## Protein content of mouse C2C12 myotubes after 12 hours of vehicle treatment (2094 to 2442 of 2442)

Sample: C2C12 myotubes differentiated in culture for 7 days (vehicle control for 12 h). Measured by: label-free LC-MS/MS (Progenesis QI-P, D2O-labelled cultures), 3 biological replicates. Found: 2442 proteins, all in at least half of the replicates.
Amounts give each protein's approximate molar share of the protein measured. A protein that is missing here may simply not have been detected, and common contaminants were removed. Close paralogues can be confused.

Rank,Gene name,Name,Amount (ppm),Seen in
2094,Ankrd1,Ankyrin repeat domain-containing protein 1,17,3/3
2095,Cpq,Carboxypeptidase Q,17,3/3
2096,Vps33a,Vacuolar protein sorting-associated protein 33A,17,3/3
2097,Ctps2,CTP synthase 2,17,3/3
2098,Alg10b,"Dol-P-Glc:Glc(2)Man(9)GlcNAc(2)-PP-Dol alpha-1,2-glucosyltransferase",17,3/3
2099,Cdk4,Cyclin-dependent kinase 4,17,3/3
2100,Ampd2,AMP deaminase 2,17,3/3
2101,Arih1,E3 ubiquitin-protein ligase ARIH1,17,3/3
2102,Ppp6c,Serine/threonine-protein phosphatase 6 catalytic subunit,17,3/3
2103,Dhrs7,Dehydrogenase/reductase SDR family member 7,17,3/3
2104,Cog7,Conserved oligomeric Golgi complex subunit 7,17,3/3
2105,Washc4,WASH complex subunit 4,16,3/3
2106,Nudcd1,NudC domain-containing protein 1,16,3/3
2107,Pxn,Paxillin,16,3/3
2108,Rcc2,Protein RCC2,16,3/3
2109,Hars2,"Histidine--tRNA ligase, mitochondrial",16,3/3
2110,Cyp51a1,Lanosterol 14-alpha demethylase,16,3/3
2111,Tbc1d15,TBC1 domain family member 15,16,3/3
2112,Ranbp2,E3 SUMO-protein ligase RanBP2,16,3/3
2113,Urod,Uroporphyrinogen decarboxylase,16,3/3
2114,Strip1/Strip2,Striatin-interacting protein 1,16,3/3
2115,Mrpl19,Large ribosomal subunit protein bL19m,16,3/3
2116,Man2b2,Epididymis-specific alpha-mannosidase,16,3/3
2117,Aldh16a1,Aldehyde dehydrogenase family 16 member A1,16,3/3
2118,Papss1/Papss2,Bifunctional 3'-phosphoadenosine 5'-phosphosulfate synthase 1,16,3/3
2119,Pdxdc1,Pyridoxal-dependent decarboxylase domain-containing protein 1,16,3/3
2120,Stam2,Signal transducing adapter molecule 2,16,3/3
2121,Kdelr3,ER lumen protein-retaining receptor 3,16,3/3
2122,Mapk8/Mapk10,Mitogen-activated protein kinase 8,16,3/3
2123,Pdk3,"[Pyruvate dehydrogenase (acetyl-transferring)] kinase isozyme 3, mitochondrial",16,3/3
2124,Otud4,OTU domain-containing protein 4,16,3/3
2125,Guk1,Guanylate kinase,16,3/3
2126,Eml1,Echinoderm microtubule-associated protein-like 1,16,3/3
2127,Magt1,Dolichyl-diphosphooligosaccharide--protein glycosyltransferase subunit MAGT1,16,3/3
2128,Stxbp1,Syntaxin-binding protein 1,15,3/3
2129,Tmem30a,Cell cycle control protein 50A,15,3/3
2130,Stk25,Serine/threonine-protein kinase 25,15,3/3
2131,Pde12,"2',5'-phosphodiesterase 12",15,3/3
2132,Abcg2,Broad substrate specificity ATP-binding cassette transporter ABCG2,15,3/3
2133,Pgs1,"CDP-diacylglycerol--glycerol-3-phosphate 3-phosphatidyltransferase, mitochondrial",15,3/3
2134,Mrpl39,Large ribosomal subunit protein mL39,15,3/3
2135,Ppm1f,Protein phosphatase 1F,15,3/3
2136,Ube3c,Ubiquitin-protein ligase E3C,15,3/3
2137,Rab3gap1,Rab3 GTPase-activating protein catalytic subunit,15,3/3
2138,Slc44a1,Choline transporter-like protein 1,15,3/3
2139,Tnpo2,Transportin-2,15,3/3
2140,Zpr1,Zinc finger protein ZPR1,15,3/3
2141,Xpnpep3,Xaa-Pro aminopeptidase 3,15,3/3
2142,Gnl1,Guanine nucleotide-binding protein-like 1,15,3/3
2143,Rabggtb,Geranylgeranyl transferase type-2 subunit beta,15,3/3
2144,Dennd10,DENN domain-containing protein 10,15,3/3
2145,Pycr1,"Pyrroline-5-carboxylate reductase 1, mitochondrial",15,3/3
2146,Heatr3,HEAT repeat-containing protein 3,15,3/3
2147,Rptor,Regulatory-associated protein of mTOR,15,3/3
2148,Pde2a,"cGMP-dependent 3',5'-cyclic phosphodiesterase",14,3/3
2149,Dglucy,"D-glutamate cyclase, mitochondrial",14,3/3
2150,Vps51,Vacuolar protein sorting-associated protein 51 homolog,14,3/3
2151,D2hgdh,"D-2-hydroxyglutarate dehydrogenase, mitochondrial",14,3/3
2152,Cdc5l,Cell division cycle 5-like protein,14,3/3
2153,Tmed1,Transmembrane emp24 domain-containing protein 1,14,3/3
2154,Ap1g1,AP-1 complex subunit gamma-1,14,3/3
2155,Lama5,Laminin subunit alpha-5,14,3/3
2156,Parva,Alpha-parvin,14,3/3
2157,Tspan31,Tetraspanin-31,14,3/3
2158,Mpp1,55 kDa erythrocyte membrane protein,14,3/3
2159,Edil3,EGF-like repeat and discoidin I-like domain-containing protein 3,14,3/3
2160,Kcmf1,E3 ubiquitin-protein ligase KCMF1,14,3/3
2161,Ankrd17,Ankyrin repeat domain-containing protein 17,14,3/3
2162,Exoc4,Exocyst complex component 4,14,3/3
2163,Tsr2,Pre-rRNA-processing protein TSR2 homolog,14,3/3
2164,Slc25a17,Peroxisomal membrane protein PMP34,14,3/3
2165,Eif2ak2,"Interferon-induced, double-stranded RNA-activated protein kinase",14,3/3
2166,Nif3l1,NIF3-like protein 1,14,3/3
2167,Tprkb,EKC/KEOPS complex subunit Tprkb,14,3/3
2168,Abcd3,ATP-binding cassette sub-family D member 3,14,3/3
2169,Samd4a,Protein Smaug homolog 1,14,3/3
2170,Vps53,Vacuolar protein sorting-associated protein 53 homolog,14,3/3
2171,Ppp4r1,Serine/threonine-protein phosphatase 4 regulatory subunit 1,14,3/3
2172,Bles03,UPF0696 protein C11orf68 homolog,14,3/3
2173,Oga,Protein O-GlcNAcase,14,3/3
2174,Akap1,"A-kinase anchor protein 1, mitochondrial",14,3/3
2175,Sh3pxd2a,SH3 and PX domain-containing protein 2A,13,3/3
2176,Eipr1,EARP and GARP complex-interacting protein 1,13,3/3
2177,Erap1,Endoplasmic reticulum aminopeptidase 1,13,3/3
2178,Gorasp1,Golgi reassembly-stacking protein 1,13,3/3
2179,Ikbip,Inhibitor of nuclear factor kappa-B kinase-interacting protein,13,3/3
2180,Ctnnb1,Catenin beta-1,13,3/3
2181,Golga5,Golgin subfamily A member 5,13,2/3
2182,Araf,Serine/threonine-protein kinase A-Raf,13,3/3
2183,Yipf5,Protein YIPF5,13,3/3
2184,Poglut1,Protein O-glucosyltransferase 1,13,3/3
2185,Fxn,"Frataxin, mitochondrial",13,3/3
2186,Nop58,Nucleolar protein 58,13,3/3
2187,Os9,Protein OS-9,13,3/3
2188,Nxn,Nucleoredoxin,13,3/3
2189,Dgat1,Diacylglycerol O-acyltransferase 1,13,3/3
2190,Ufl1,E3 UFM1-protein ligase 1,13,3/3
2191,Tkfc,Triokinase/FMN cyclase,13,3/3
2192,Hnrnpul1,Heterogeneous nuclear ribonucleoprotein U-like protein 1,13,3/3
2193,Usp10,Ubiquitin carboxyl-terminal hydrolase 10,13,3/3
2194,Lamb1,Laminin subunit beta-1,13,3/3
2195,Eif2b1,Translation initiation factor eIF2B subunit alpha,12,3/3
2196,Vps16,Vacuolar protein sorting-associated protein 16 homolog,12,3/3
2197,Soat1,Sterol O-acyltransferase 1,12,3/3
2198,Zranb2,Zinc finger Ran-binding domain-containing protein 2,12,3/3
2199,Gtpbp1,GTP-binding protein 1,12,3/3
2200,Cdc42bpb,Serine/threonine-protein kinase MRCK beta,12,3/3
2201,Cyp20a1,Cytochrome P450 20A1,12,3/3
2202,Dab2,Disabled homolog 2,12,3/3
2203,Cul7,Cullin-7,12,3/3
2204,Poglut3,Protein O-glucosyltransferase 3,12,3/3
2205,Dnajc2,DnaJ homolog subfamily C member 2,12,3/3
2206,Tbc1d8b,TBC1 domain family member 8B,12,3/3
2207,Mon2,Protein MON2 homolog,12,3/3
2208,Blvrb,Flavin reductase (NADPH),12,3/3
2209,Ahcyl2,Putative adenosylhomocysteinase 3,12,3/3
2210,Mrpl15,Large ribosomal subunit protein uL15m,12,3/3
2211,Relch,RAB11-binding protein RELCH,12,3/3
2212,Trappc4,Trafficking protein particle complex subunit 4,12,3/3
2213,Osgep,tRNA N6-adenosine threonylcarbamoyltransferase,11,3/3
2214,Faf1,FAS-associated factor 1,11,3/3
2215,Rasa3/Rasa2,Ras GTPase-activating protein 3,11,3/3
2216,Sntb2,Beta-2-syntrophin,11,3/3
2217,Nup155,Nuclear pore complex protein Nup155,11,3/3
2218,Uqcc2,Ubiquinol-cytochrome c reductase complex assembly factor 2,11,3/3
2219,Cstf1,Cleavage stimulation factor subunit 1,11,3/3
2220,RtcA,RNA 3'-terminal phosphate cyclase,11,3/3
2221,Exoc2,Exocyst complex component 2,11,3/3
2222,Coq5,"2-methoxy-6-polyprenyl-1,4-benzoquinol methylase, mitochondrial",11,3/3
2223,Clcn7,H(+)/Cl(-) exchange transporter 7,11,3/3
2224,Vps35l,VPS35 endosomal protein-sorting factor-like,11,3/3
2225,Adam9,Disintegrin and metalloproteinase domain-containing protein 9,11,3/3
2226,Mrpl46,Large ribosomal subunit protein mL46,11,3/3
2227,Map2k4,Dual specificity mitogen-activated protein kinase kinase 4,11,3/3
2228,Stac3,SH3 and cysteine-rich domain-containing protein 3,11,3/3
2229,Scrn2,Secernin-2,11,3/3
2230,Igf2,Insulin-like growth factor 2,11,3/3
2231,Slc25a29,Mitochondrial basic amino acids transporter,11,3/3
2232,Atp2b4,Plasma membrane calcium-transporting ATPase 4,11,3/3
2233,Mccc2,"Methylcrotonoyl-CoA carboxylase beta chain, mitochondrial",11,3/3
2234,Actr10,Actin-related protein 10,11,3/3
2235,Cul4b,Cullin-4B,11,3/3
2236,Emc8,ER membrane protein complex subunit 8,11,3/3
2237,Mrpl17,Large ribosomal subunit protein bL17m,11,3/3
2238,Ptcd3,Small ribosomal subunit protein mS39,11,3/3
2239,Cbr4,3-oxoacyl-[acyl-carrier-protein] reductase,11,3/3
2240,Micos13,MICOS complex subunit MIC13,11,3/3
2241,Tnik/Map4k4,Traf2 and NCK-interacting protein kinase,11,3/3
2242,Eif2b4,Translation initiation factor eIF2B subunit delta,11,3/3
2243,Rin1,Ras and Rab interactor 1,11,3/3
2244,Rap1gds1,Rap1 GTPase-GDP dissociation stimulator 1,11,3/3
2245,Cpt1a/Cpt1b,"Carnitine O-palmitoyltransferase 1, liver isoform",10,3/3
2246,Psme3ip1,PSME3-interacting protein,10,3/3
2247,Dym,Dymeclin,10,3/3
2248,Rock1,Rho-associated protein kinase 1,10,3/3
2249,Mrps9,Small ribosomal subunit protein uS9m,10,3/3
2250,Akr1b7,Aldo-keto reductase family 1 member B7,10,3/3
2251,Atg7,Ubiquitin-like modifier-activating enzyme ATG7,10,3/3
2252,Rabep2,Rab GTPase-binding effector protein 2,10,3/3
2253,Ampd3,AMP deaminase 3,10,3/3
2254,Abcd1,ATP-binding cassette sub-family D member 1,10,3/3
2255,Ssrp1,FACT complex subunit SSRP1,10,3/3
2256,Rabgap1,Rab GTPase-activating protein 1,10,3/3
2257,Inpp1,Inositol polyphosphate 1-phosphatase,10,3/3
2258,Hdac6,Protein deacetylase HDAC6,10,3/3
2259,Ppp1r13l,RelA-associated inhibitor,9.9,3/3
2260,Xrcc6,X-ray repair cross-complementing protein 6,9.9,3/3
2261,Prpf6,Pre-mRNA-processing factor 6,9.8,3/3
2262,Mlst8,Target of rapamycin complex subunit LST8,9.8,3/3
2263,Prkar2b,cAMP-dependent protein kinase type II-beta regulatory subunit,9.7,3/3
2264,Abraxas2,BRISC complex subunit Abraxas 2,9.7,3/3
2265,Gclc,Glutamate--cysteine ligase catalytic subunit,9.6,3/3
2266,Dnajc7,DnaJ homolog subfamily C member 7,9.5,3/3
2267,Mia2,Melanoma inhibitory activity protein 2,9.5,3/3
2268,Rrm1,Ribonucleoside-diphosphate reductase large subunit,9.4,3/3
2269,Rhog,Rho-related GTP-binding protein RhoG,9.3,3/3
2270,Rab4a,Ras-related protein Rab-4A,9.3,3/3
2271,Ppme1,Protein phosphatase methylesterase 1,9.2,3/3
2272,Gsdmd,Gasdermin-D,9.2,3/3
2273,Tmem160,Transmembrane protein 160,9.1,3/3
2274,Ppp4r2,Serine/threonine-protein phosphatase 4 regulatory subunit 2,9.1,3/3
2275,Wdr13,WD repeat-containing protein 13,9,3/3
2276,Adam10,Disintegrin and metalloproteinase domain-containing protein 10,9,3/3
2277,Dtd2,D-aminoacyl-tRNA deacylase 2,8.9,2/3
2278,Mfn1,Mitofusin-1,8.9,3/3
2279,Dbt,"Lipoamide acyltransferase component of branched-chain alpha-keto acid dehydrogenase complex, mitochondrial",8.8,3/3
2280,Ankfy1,Rabankyrin-5,8.7,3/3
2281,Slmap,Sarcolemmal membrane-associated protein,8.7,3/3
2282,Man2a1,Alpha-mannosidase 2,8.6,3/3
2283,Pigu,GPI-anchor transamidase component PIGU,8.6,3/3
2284,Kif13a,Kinesin-like protein KIF13A,8.6,3/3
2285,Psme4,Proteasome activator complex subunit 4,8.6,3/3
2286,Srgap2,SLIT-ROBO Rho GTPase-activating protein 2,8.5,3/3
2287,Usp7,Ubiquitin carboxyl-terminal hydrolase 7,8.5,3/3
2288,Copg2,Coatomer subunit gamma-2,8.4,3/3
2289,Slc2a6,"Solute carrier family 2, facilitated glucose transporter member 6",8.4,3/3
2290,Uevld,Ubiquitin-conjugating enzyme E2 variant 3,8.3,3/3
2291,Tceal5/Tceal3,Transcription elongation factor A protein-like 5,8.3,3/3
2292,Clcn5,H(+)/Cl(-) exchange transporter 5,8.3,3/3
2293,Vps25,Vacuolar protein-sorting-associated protein 25,8.3,3/3
2294,Xrn2,5'-3' exoribonuclease 2,8.2,3/3
2295,Adpgk,ADP-dependent glucokinase,8.2,3/3
2296,Lrba,Lipopolysaccharide-responsive and beige-like anchor protein,8.1,3/3
2297,Mcm3,DNA replication licensing factor MCM3,8.1,3/3
2298,Abcf3,ATP-binding cassette sub-family F member 3,8,3/3
2299,Sun2,SUN domain-containing protein 2,8,3/3
2300,Cdc42bpa,Serine/threonine-protein kinase MRCK alpha,7.9,3/3
2301,Prkag1/Prkag3,5'-AMP-activated protein kinase subunit gamma-1,7.9,3/3
2302,Rnaset2a,Ribonuclease T2-A,7.9,3/3
2303,Casp12,Caspase-12,7.8,3/3
2304,Lrp1b,Low-density lipoprotein receptor-related protein 1B,7.7,3/3
2305,Rabgef1,Rab5 GDP/GTP exchange factor,7.6,3/3
2306,Ube2o,(E3-independent) E2 ubiquitin-conjugating enzyme UBE2O,7.6,3/3
2307,Kif3b/Kif3c,Kinesin-like protein KIF3B,7.5,3/3
2308,Ogt,UDP-N-acetylglucosamine--peptide N-acetylglucosaminyltransferase 110 kDa subunit,7.5,3/3
2309,Xpo7,Exportin-7,7.5,3/3
2310,Dcun1d1,DCN1-like protein 1,7.4,3/3
2311,Ncbp1,Nuclear cap-binding protein subunit 1,7.4,3/3
2312,Mrpl24,Large ribosomal subunit protein uL24m,7.3,3/3
2313,Psmg1,Proteasome assembly chaperone 1,7.3,2/3
2314,Cog2,Conserved oligomeric Golgi complex subunit 2,7.3,3/3
2315,Tmem33,Transmembrane protein 33,7.2,3/3
2316,Itpr3,"Inositol 1,4,5-trisphosphate-gated calcium channel ITPR3",7.1,3/3
2317,Exoc5,Exocyst complex component 5,7.1,3/3
2318,Tradd,Tumor necrosis factor receptor type 1-associated DEATH domain protein,7.1,3/3
2319,Pex5,Peroxisomal targeting signal 1 receptor,7.1,3/3
2320,Rabl6,Rab-like protein 6,7,3/3
2321,Prps2,Ribose-phosphate pyrophosphokinase 2,6.9,3/3
2322,Lims2,LIM and senescent cell antigen-like-containing domain protein 2,6.9,3/3
2323,Bphl,Serine hydrolase BPHL,6.9,3/3
2324,Gphn,Gephyrin,6.8,3/3
2325,Lmod2,Leiomodin-2,6.8,3/3
2326,Setd3,Actin-histidine N-methyltransferase,6.7,3/3
2327,H1-2,Histone H1.2,6.7,3/3
2328,Armc8,Armadillo repeat-containing protein 8,6.7,3/3
2329,Prkab1,5'-AMP-activated protein kinase subunit beta-1,6.6,3/3
2330,Kyat1,Kynurenine--oxoglutarate transaminase 1,6.6,3/3
2331,Trappc1,Trafficking protein particle complex subunit 1,6.6,3/3
2332,Rab11fip5,Rab11 family-interacting protein 5,6.6,3/3
2333,Fmr1,Fragile X messenger ribonucleoprotein 1,6.5,3/3
2334,Auh,"Methylglutaconyl-CoA hydratase, mitochondrial",6.5,2/3
2335,Farp1,"FERM, ARHGEF and pleckstrin domain-containing protein 1",6.4,3/3
2336,Pacs2,Phosphofurin acidic cluster sorting protein 2,6.4,3/3
2337,Osbpl3,Oxysterol-binding protein-related protein 3,6.3,3/3
2338,Fbn1,Fibrillin-1,6.3,3/3
2339,Slc12a7,Solute carrier family 12 member 7,6.2,3/3
2340,Smu1,WD40 repeat-containing protein SMU1,6.2,3/3
2341,L2hgdh,"L-2-hydroxyglutarate dehydrogenase, mitochondrial",6.2,3/3
2342,Nup35,Nucleoporin NUP35,6.2,3/3
2343,Vps50,Syndetin,6.2,3/3
2344,Hbs1l,HBS1-like protein,6.2,3/3
2345,Dpp9,Dipeptidyl peptidase 9,6.1,3/3
2346,Gna13/Gna12,Guanine nucleotide-binding protein subunit alpha-13,6,3/3
2347,Casp9,Caspase-9,5.9,3/3
2348,Dapk3/Dapk2,Death-associated protein kinase 3,5.9,3/3
2349,Ppp2r5a,Serine/threonine-protein phosphatase 2A 56 kDa regulatory subunit alpha isoform,5.8,2/3
2350,Afg3l1,Mitochondrial inner membrane m-AAA protease component AFG3L1,5.7,3/3
2351,Cstf3,Cleavage stimulation factor subunit 3,5.6,3/3
2352,Nagk,N-acetyl-D-glucosamine kinase,5.6,3/3
2353,Csk/Matk,Tyrosine-protein kinase CSK,5.6,3/3
2354,Sec24a,Protein transport protein Sec24A,5.5,3/3
2355,Mrps30,Large ribosomal subunit protein mL65,5.5,3/3
2356,Tomm34,Mitochondrial import receptor subunit TOM34,5.4,3/3
2357,Sart1,U4/U6.U5 tri-snRNP-associated protein 1,5.4,3/3
2358,Erbin,Erbin,5.3,3/3
2359,H1-1,Histone H1.1,5.3,3/3
2360,Sfxn1,Sideroflexin-1,5.1,3/3
2361,Pdia5,Protein disulfide-isomerase A5,5.1,3/3
2362,Abcb7,"Iron-sulfur clusters transporter ABCB7, mitochondrial",5,3/3
2363,Vps18,Vacuolar protein sorting-associated protein 18 homolog,5,3/3
2364,Mcm5,DNA replication licensing factor MCM5,4.9,3/3
2365,Dnaaf5,Dynein axonemal assembly factor 5,4.9,3/3
2366,Fyco1,FYVE and coiled-coil domain-containing protein 1,4.7,3/3
2367,Trip12,E3 ubiquitin-protein ligase TRIP12,4.7,2/3
2368,Klhl31,Kelch-like protein 31,4.7,3/3
2369,Cdk18,Cyclin-dependent kinase 18,4.6,3/3
2370,Cpsf1,Cleavage and polyadenylation specificity factor subunit 1,4.6,3/3
2371,Ppp6r3/Ppp6r1,Serine/threonine-protein phosphatase 6 regulatory subunit 3,4.5,3/3
2372,Trim16,Tripartite motif-containing protein 16,4.4,3/3
2373,Mapk8ip3,C-Jun-amino-terminal kinase-interacting protein 3,4.4,3/3
2374,Npnt,Nephronectin,4.3,3/3
2375,Maea,E3 ubiquitin-protein transferase MAEA,4.2,3/3
2376,Cog3,Conserved oligomeric Golgi complex subunit 3,4.1,3/3
2377,Usp24,Ubiquitin carboxyl-terminal hydrolase 24,4.1,3/3
2378,Numa1,Nuclear mitotic apparatus protein 1,4,3/3
2379,Xpo5,Exportin-5,4,3/3
2380,Gosr1,Golgi SNAP receptor complex member 1,3.8,2/3
2381,Casp6,Caspase-6,3.7,3/3
2382,Arhgap10,Rho GTPase-activating protein 10,3.5,3/3
2383,Adprs,ADP-ribosylhydrolase ARH3,3.5,3/3
2384,Spata5,ATPase family protein 2 homolog,3.4,3/3
2385,Pkn2,Serine/threonine-protein kinase N2,3.4,3/3
2386,Cdkn2aip,CDKN2A-interacting protein,3.3,3/3
2387,Cmtr1,Cap-specific mRNA (nucleoside-2'-O-)-methyltransferase 1,3.2,3/3
2388,Smarce1,SWI/SNF-related matrix-associated actin-dependent regulator of chromatin subfamily E member 1,3.2,3/3
2389,Tmod2,Tropomodulin-2,3,3/3
2390,Vac14,Protein VAC14 homolog,3,3/3
2391,Dhx30,ATP-dependent RNA helicase DHX30,3,3/3
2392,Pgpep1,Pyroglutamyl-peptidase 1,3,3/3
2393,Arfgef1,Brefeldin A-inhibited guanine nucleotide-exchange protein 1,3,3/3
2394,Wdr47,WD repeat-containing protein 47,2.9,3/3
2395,Pelp1,"Proline-, glutamic acid- and leucine-rich protein 1",2.9,3/3
2396,Nasp,Nuclear autoantigenic sperm protein,2.8,3/3
2397,Sdf2l1,Stromal cell-derived factor 2-like protein 1,2.8,3/3
2398,Plekhf1,Pleckstrin homology domain-containing family F member 1,2.8,2/3
2399,Nup133,Nuclear pore complex protein Nup133,2.7,3/3
2400,Dtnbp1,Dysbindin,2.6,2/3
2401,Timm29,Mitochondrial import inner membrane translocase subunit Tim29,2.6,3/3
2402,Shmt1,"Serine hydroxymethyltransferase, cytosolic",2.5,3/3
2403,Rhoq,Rho-related GTP-binding protein RhoQ,2.5,3/3
2404,Hip1r,Huntingtin-interacting protein 1-related protein,2.5,3/3
2405,Svil,Supervillin,2.4,3/3
2406,Polr2b,DNA-directed RNA polymerase II subunit RPB2,2.4,3/3
2407,Arfgef2,Brefeldin A-inhibited guanine nucleotide-exchange protein 2,2.4,3/3
2408,Plcb3,"1-phosphatidylinositol 4,5-bisphosphate phosphodiesterase beta-3",2.3,2/3
2409,Cpd,Carboxypeptidase D,2.3,3/3
2410,Camsap1,Calmodulin-regulated spectrin-associated protein 1,2.3,3/3
2411,Kif3a,Kinesin-like protein KIF3A,2.3,2/3
2412,Kif1a,Kinesin-like protein KIF1A,2.2,3/3
2413,Commd7,COMM domain-containing protein 7,2.2,3/3
2414,Htt,Huntingtin,2.1,2/3
2415,Rps29,Small ribosomal subunit protein uS14,2,3/3
2416,Txnrd2,"Thioredoxin reductase 2, mitochondrial",2,2/3
2417,Rbfox1/Rbfox3,RNA binding protein fox-1 homolog 1,2,3/3
2418,Gnai3,Guanine nucleotide-binding protein G(i) subunit alpha-3,1.9,3/3
2419,Eno2,Gamma-enolase,1.9,3/3
2420,Sbf1,Myotubularin-related protein 5,1.8,3/3
2421,Cln5,Bis(monoacylglycero)phosphate synthase CLN5,1.8,3/3
2422,Mcm7,DNA replication licensing factor MCM7,1.7,3/3
2423,Nup160,Nuclear pore complex protein Nup160,1.5,3/3
2424,Akt1,RAC-alpha serine/threonine-protein kinase,1.4,3/3
2425,Taok1,Serine/threonine-protein kinase TAO1,1.4,3/3
2426,Mta2,Metastasis-associated protein MTA2,1.3,2/3
2427,Coq8a,"Atypical kinase COQ8A, mitochondrial",1.2,3/3
2428,Atp6v0a2,V-type proton ATPase 116 kDa subunit a 2,1.1,3/3
2429,Top2a,DNA topoisomerase 2-alpha,1,3/3
2430,Diablo,Diablo IAP-binding mitochondrial protein,1,3/3
2431,Abcb8,Mitochondrial potassium channel ATP-binding subunit,1,3/3
2432,Sun1,SUN domain-containing protein 1,0.94,3/3
2433,Tpbg,Trophoblast glycoprotein,0.86,2/3
2434,Strn4,Striatin-4,0.86,3/3
2435,Tbc1d22a,TBC1 domain family member 22A,0.77,3/3
2436,Bclaf1,Bcl-2-associated transcription factor 1,0.75,2/3
2437,Adck5,Uncharacterized aarF domain-containing protein kinase 5,0.64,2/3
2438,Abhd16a/Abhd16b,Phosphatidylserine lipase ABHD16A,0.64,3/3
2439,Seh1l,Nucleoporin SEH1,0.53,3/3
2440,Tex10,Testis-expressed protein 10,0.38,3/3
2441,Ptbp3,Polypyrimidine tract-binding protein 3,0.32,3/3
2442,Ubqln4,Ubiquilin-4,0.098,3/3